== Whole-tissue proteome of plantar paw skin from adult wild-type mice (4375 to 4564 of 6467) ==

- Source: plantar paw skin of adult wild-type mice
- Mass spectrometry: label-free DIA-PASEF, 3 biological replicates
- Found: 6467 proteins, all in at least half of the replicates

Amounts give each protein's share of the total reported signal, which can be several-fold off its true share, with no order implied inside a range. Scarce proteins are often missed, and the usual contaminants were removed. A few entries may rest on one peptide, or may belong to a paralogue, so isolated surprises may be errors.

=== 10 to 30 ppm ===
gene	description
Acbd6	Acyl-CoA-binding domain-containing protein 6
Akap8l	A-kinase anchor protein 8-like
Akr1c18	Aldo-keto reductase family 1 member C18
Alg2	Alpha-1,3/1,6-mannosyltransferase ALG2
App	Amyloid-beta precursor protein
Arfrp1	ADP-ribosylation factor-related protein 1
Arhgap32	Rho GTPase-activating protein 32
Axl	Tyrosine-protein kinase receptor UFO
Bcas2	Pre-mRNA-splicing factor SPF27
Bok	Bcl-2-related ovarian killer protein
Bola1	BolA-like protein 1
Brix1	Ribosome biogenesis protein BRX1 homolog
Bscl2	Seipin
C1qtnf3	Complement C1q tumor necrosis factor-related protein 3
C2cd2	C2 domain-containing protein 2
C4bpa	C4b-binding protein
Cacnb1	Voltage-dependent L-type calcium channel subunit beta-1
Cadm1	Cell adhesion molecule 1
Cap2	Adenylyl cyclase-associated protein 2
Ccz1	Vacuolar fusion protein CCZ1 homolog
Cd74	H-2 class II histocompatibility antigen gamma chain
Cdc23	Cell division cycle protein 23 homolog
Cebpa	CCAAT/enhancer-binding protein alpha
Churc1	Protein Churchill
Cnnm4	Metal transporter CNNM4
Cnot10	CCR4-NOT transcription complex subunit 10
Cobl	Protein cordon-bleu
Cog3	Conserved oligomeric Golgi complex subunit 3
Cog6	Conserved oligomeric Golgi complex subunit 6
Col11a1	Collagen alpha-1(XI) chain
Col6a6	Collagen alpha-6(VI) chain
Cpeb2	Cytoplasmic polyadenylation element-binding protein 2
Cpn2	Carboxypeptidase N subunit 2
Cpt1b	Carnitine O-palmitoyltransferase 1, muscle isoform
Crot	Peroxisomal carnitine O-octanoyltransferase
Crybg3	Beta/gamma crystallin domain-containing protein 3
Cth	Cystathionine gamma-lyase
Cwc27	Spliceosome-associated protein CWC27 homolog
Cyp3a13	Cytochrome P450 3A13
Ddx54	ATP-dependent RNA helicase DDX54
Dffa	DNA fragmentation factor subunit alpha
Dhx8	ATP-dependent RNA helicase DHX8
Dok3	Docking protein 3
Dpp9	Dipeptidyl peptidase 9
Dvl3	Segment polarity protein dishevelled homolog DVL-3
Eed	Polycomb protein EED
Emc6	ER membrane protein complex subunit 6
Eps8	Epidermal growth factor receptor kinase substrate 8
Erlec1	Endoplasmic reticulum lectin 1
Esam	Endothelial cell-selective adhesion molecule
Fahd2	
Fat2	Protocadherin Fat 2
Fcho2	F-BAR domain only protein 2
Fermt1	Fermitin family homolog 1
Fibp	Acidic fibroblast growth factor intracellular-binding protein
Fmnl1	Formin-like protein 1
Focad	Focadhesin
Fto	Alpha-ketoglutarate-dependent dioxygenase FTO
Ggps1	Geranylgeranyl pyrophosphate synthase
Gjb4	Gap junction beta-4 protein
Glmn	Glomulin
Golph3l	Golgi phosphoprotein 3-like
Gorasp1	Golgi reassembly-stacking protein 1
Gpc4	Glypican-4
Hccs	Holocytochrome c-type synthase
Hmox1	Heme oxygenase 1
Hnmt	Histamine N-methyltransferase
Inpp5a	Inositol polyphosphate-5-phosphatase A
Ints1	Integrator complex subunit 1
Ints2	Integrator complex subunit 2
Jsrp1	Junctional sarcoplasmic reticulum protein 1
Kat7	Histone acetyltransferase KAT7
Kiaa0513	Uncharacterized protein KIAA0513
Klc4	Kinesin light chain 4
Krtcap2	Dolichyl-diphosphooligosaccharide--protein glycosyltransferase subunit KCP2
Lage3	EKC/KEOPS complex subunit Lage3
Lbp	Lipopolysaccharide-binding protein
Lemd3	Inner nuclear membrane protein Man1
Lonp2	Lon protease homolog 2, peroxisomal
Lpin3	Phosphatidate phosphatase LPIN3
Lrrc15	Leucine-rich repeat-containing protein 15
Lrrc41	Leucine-rich repeat-containing protein 41
Lsm14b	Protein LSM14 homolog B
Mad1l1	Mitotic spindle assembly checkpoint protein MAD1
Map4k4	Mitogen-activated protein kinase kinase kinase kinase 4
Mbl2	Mannose-binding protein C
Mcat	Malonyl-CoA-acyl carrier protein transacylase, mitochondrial
Med27	Mediator of RNA polymerase II transcription subunit 27
Metrnl	Meteorin-like protein
Mfsd2a	Sodium-dependent lysophosphatidylcholine symporter 1
Mfsd6	Major facilitator superfamily domain-containing protein 6
Mink1	Misshapen-like kinase 1
Mrpl23	Large ribosomal subunit protein uL23m
Mrps21	Small ribosomal subunit protein bS21m
Mrps7	Small ribosomal subunit protein uS7m
Mtnd1	NADH-ubiquinone oxidoreductase chain 1
Myo9b	Unconventional myosin-IXb
Naa20	N-alpha-acetyltransferase 20
Ndrg3	Protein NDRG3
Ndufaf3	NADH dehydrogenase [ubiquinone] 1 alpha subcomplex assembly factor 3
Nebl	
Necap1	Adaptin ear-binding coat-associated protein 1
Nexn	Nexilin
Nipal1	Magnesium transporter NIPA3
Nrbp2	Nuclear receptor-binding protein 2
Osbpl2	Oxysterol-binding protein-related protein 2
P3h2	Prolyl 3-hydroxylase 2
Pak4	Serine/threonine-protein kinase PAK 4
Parp12	Protein mono-ADP-ribosyltransferase PARP12
Pdcl3	Phosducin-like protein 3
Pex13	Peroxisomal membrane protein PEX13
Phf10	PHD finger protein 10
Phf6	PHD finger protein 6
Phykpl	5-phosphohydroxy-L-lysine phospho-lyase
Pias1/Pias2	E3 SUMO-protein ligase PIAS1
Pigs	GPI-anchor transamidase component PIGS
Pik3r1	Phosphatidylinositol 3-kinase regulatory subunit alpha
Pkp4	Plakophilin-4
Pmm1	Phosphomannomutase 1
Polr1d	DNA-directed RNA polymerases I and III subunit RPAC2
Ppil4	Peptidyl-prolyl cis-trans isomerase-like 4
Pptc7	Protein phosphatase PTC7 homolog
Prkab1	5'-AMP-activated protein kinase subunit beta-1
Prps2	Ribose-phosphate pyrophosphokinase 2
Prpsap2	Phosphoribosyl pyrophosphate synthase-associated protein 2
Prrc2b	Protein PRRC2B
Prss27	Serine protease 27
Ptges2	Prostaglandin E synthase 2
Qprt	Nicotinate-nucleotide pyrophosphorylase [carboxylating]
Rab12	Ras-related protein Rab-12
Ralgapb	Ral GTPase-activating protein subunit beta
Rfc5	Replication factor C subunit 5
Rftn1	Raftlin
Rint1	RAD50-interacting protein 1
Rnaseh2a	Ribonuclease H2 subunit A
Rpia	Ribose-5-phosphate isomerase
RtcA	RNA 3'-terminal phosphate cyclase
Rtn4ip1	NAD(P)H oxidoreductase RTN4IP1, mitochondrial
Sbno1	Protein strawberry notch homolog 1
Scaf1	Splicing factor, arginine/serine-rich 19
Scrn2	Secernin-2
Senp1	Sentrin-specific protease 1
Sfr1	Swi5-dependent recombination DNA repair protein 1 homolog
Sfxn2	Sideroflexin-2
Siae	Sialate O-acetylesterase
Slc17a6	Vesicular glutamate transporter 2
Slc25a17	Peroxisomal membrane protein PMP34
Slc6a14	Sodium- and chloride-dependent neutral and basic amino acid transporter B(0+)
Slc6a6	Sodium- and chloride-dependent taurine transporter
Smap2	Stromal membrane-associated protein 2
Smg6	Telomerase-binding protein EST1A
Smpd2	Sphingomyelin phosphodiesterase 2
Sntb1	Beta-1-syntrophin
Srbd1	S1 RNA-binding domain-containing protein 1
St6galnac1	Alpha-N-acetylgalactosaminide alpha-2,6-sialyltransferase 1
Stag2	Cohesin subunit SA-2
Stim2	Stromal interaction molecule 2
Sumf1	Formylglycine-generating enzyme
Synrg	Synergin gamma
Tapbp	Tapasin
Tbc1d10b	TBC1 domain family member 10B
Timm29	Mitochondrial import inner membrane translocase subunit Tim29
Tm9sf1	Transmembrane 9 superfamily member 1
Tmbim6	Bax inhibitor 1
Tnfaip8	Tumor necrosis factor alpha-induced protein 8
Traf6	TNF receptor-associated factor 6
Trafd1	TRAF-type zinc finger domain-containing protein 1
Trmt1	tRNA (guanine(26)-N(2))-dimethyltransferase
Trmt61a	tRNA (adenine(58)-N(1))-methyltransferase catalytic subunit TRMT61A
Trmu	Mitochondrial tRNA-specific 2-thiouridylase 1
Ubap1	Ubiquitin-associated protein 1
Usp16	Ubiquitin carboxyl-terminal hydrolase 16
Utp14a	U3 small nucleolar RNA-associated protein 14 homolog A
Vangl1	Vang-like protein 1
Vit	Vitrin
Vps13a	Intermembrane lipid transfer protein VPS13A
Washc5	WASH complex subunit 5
Wdfy3	WD repeat and FYVE domain-containing protein 3
Wdr41	WD repeat-containing protein 41
Wdr62	WD repeat-containing protein 62
Yap1	Transcriptional coactivator YAP1
Yipf3	Protein YIPF3
Yipf4	Protein YIPF4
Yipf5	Protein YIPF5
Zbtb7a	Zinc finger and BTB domain-containing protein 7A
Zdhhc6	Palmitoyltransferase ZDHHC6
Zmynd11	Zinc finger MYND domain-containing protein 11
Znf598	E3 ubiquitin-protein ligase ZNF598
Znf622	Cytoplasmic 60S subunit biogenesis factor ZNF622
Zzef1	Zinc finger ZZ-type and EF-hand domain-containing protein 1